ZMO0748, Cysteine synthase, Zymomonas mobilis

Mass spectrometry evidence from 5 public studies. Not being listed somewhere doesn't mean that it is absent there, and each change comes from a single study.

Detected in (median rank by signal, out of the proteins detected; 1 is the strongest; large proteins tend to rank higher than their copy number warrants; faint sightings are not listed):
  cultured cells; no. 310 of 1500 (5 studies, 300 to 390)

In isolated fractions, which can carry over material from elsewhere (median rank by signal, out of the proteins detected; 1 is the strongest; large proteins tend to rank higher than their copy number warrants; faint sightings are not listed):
  cultured cells, culture medium; no. 350 of 1200 (1 study)

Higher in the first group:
  oxygen exposure for 120 min vs anaerobic time zero [Zymomonas mobilis ZM4 cultures in minimal glucose medium]: 1.7x (n=3)
  cellobiose-adapted growth vs glucose growth [cell pellets of Zymomonas mobilis ZM4 expressing Caulobacter crescentus glycosyl hydrolase GH3]: 3.3x (n=3)
  cellobiose-adapted growth vs glucose growth [extracellular fraction (culture supernatant) of Zymomonas mobilis ZM4 expressing Caulobacter crescentus glycosyl hydrolase GH3]: 2.4x (n=3)
  aerobic vs anaerobic growth, rich medium, growth phase [Zymomonas mobilis ZM4 cells grown in rich medium with glucose]: 2.8x (n=3)
  aerobic vs anaerobic growth, rich medium, stationary phase [Zymomonas mobilis ZM4 cells grown in rich medium with glucose]: 5.5x (n=3)
  100% hydrolysate vs minimal medium [Zymomonas mobilis ZM4 cultures grown anaerobically]: 2x (n=3)
  0.15 M isobutanol vs untreated minimal medium [Zymomonas mobilis ZM4 cultures grown anaerobically]: 1.7x (n=4)